Title: Equus caballus SLC25A3 (Solute carrier family 25 member 3) [A0A3Q2HPN0]

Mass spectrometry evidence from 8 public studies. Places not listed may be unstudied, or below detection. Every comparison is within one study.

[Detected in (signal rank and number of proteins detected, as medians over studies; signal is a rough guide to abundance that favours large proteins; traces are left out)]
- left ventricle [no. 120 of 3600 (2 studies, 110 to 130)]
- right ventricle [no. 140 of 4600 (1 study)]
- right atrium [no. 170 of 3900 (2 studies, 150 to 190)]
- left atrium [no. 170 of 3100 (3 studies, 86 to 180)]
- yolk sac fluid [no. 110 of 660 (1 study)]
- common digital extensor tendon [no. 420 of 3800 (1 study)]
- deep digital flexor tendon [no. 440 of 3900 (1 study)]
- superficial digital flexor tendon [no. 480 of 4600 (1 study)]
- myofibroblasts [no. 730 of 3200 (1 study)]
- endometrium [no. 720 of 2000 (1 study)]
- articular cartilage [no. 1100 of 3000 (1 study)]